== Polar metabolites in brain of female NSG mice (positive-ion HILIC) ==

Whole brains from untreated adult female NOD scid gamma (NSG) mice, used as controls in a pharmacokinetic study of Fasnall, which was first described as a fatty acid synthase inhibitor but inhibits respiratory Complex I, were extracted in cold methanol. Amino acids, nucleosides, acylcarnitines and related compounds were measured by targeted LC-MS in positive ion mode.

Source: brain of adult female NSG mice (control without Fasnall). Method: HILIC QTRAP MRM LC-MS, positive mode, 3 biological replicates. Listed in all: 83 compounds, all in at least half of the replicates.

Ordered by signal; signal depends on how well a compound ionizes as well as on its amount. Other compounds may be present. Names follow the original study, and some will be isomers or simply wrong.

1. Creatine
2. CAR 2:0
3. AMP
4. Inosine
5. GABA
6. Carnitine
7. Hypoxanthine
8. Adenine
9. Nicotinamide
10. Glutamine
11. Urea
12. Alanine
13. Glutathione
14. Betaine
15. ADP
16. Guanosine
17. Serine
18. Methionine
19. Cytidine
20. Carnosine
21. Tyrosine
22. Pyroglutamic acid
23. Butyrylcarnitine
24. Lysine
25. N,N,N-Trimethyllysine
26. NAD+
27. Valine
28. CAR 16:0
29. Tryptophan
30. Acetylcarnitine
31. Pantothenic acid
32. Citrulline
33. CAR 18:1
34. Guanine
35. Proline
36. Ethanolamine
37. Isoleucine
38. CAR 14:0
39. Threonine
40. 4-Aminobenzoic acid
41. ATP
42. N6-Methyllysine
43. Leucine
44. Picolinic acid or Nicotinic acid
45. CAR 18:0
46. Acetyl-CoA
47. Glycine
48. CAR 16:1
49. Asparagine
50. Pipecolic acid
51. CAR 12:0
52. CAR 14:1
53. Asymmetric dimethylarginine
54. N6-Acetyllysine
55. trans-4-Hydroxyproline
56. N-alpha-Acetyllysine
57. Trimethylamine N-oxide
58. Deoxycytidine
59. Picolinic acid
60. beta-Alanine
61. CAR 20:1
62. NADH
63. CAR 6:0
64. CAR 8:0
65. CAR 15:0
66. CAR 17:0
67. Deoxyguanosine
68. Imidazoleacetic acid
69. CAR 13:0
70. CAR 9:0
71. CAR 12:1
72. CAR 17:1
73. N-Acetylmethionine
74. Thymidine
75. Kynurenic acid
76. Pyridoxine
77. CAR 11:0
78. N6,N6-Dimethyllysine
79. Methylcobalamin
80. Adenosylcobalamin
81. CAR 1:0
82. Formyl-CoA
83. Myristoyl-CoA

Creatine and the neurotransmitter GABA rank high, as expected for nervous tissue. Acylcarnitines, the form in which fatty acids enter mitochondria, are dominated by acetylcarnitine.